## Gatad1 – GATA zinc finger domain-containing protein 1, Rattus norvegicus

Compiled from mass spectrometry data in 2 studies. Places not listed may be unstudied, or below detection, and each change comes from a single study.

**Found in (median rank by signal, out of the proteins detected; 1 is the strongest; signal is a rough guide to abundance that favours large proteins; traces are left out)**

• INS-1E cells — #6800 of 10000 (1 study)

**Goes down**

• thapsigargin 200 nM (24 h) vs untreated [rat INS-1E insulinoma cells]: 1.4x (n=2)

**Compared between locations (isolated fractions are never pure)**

• membrane fraction vs total lysate [Rattus norvegicus INS-1E cells]: 2.5x higher (n=3)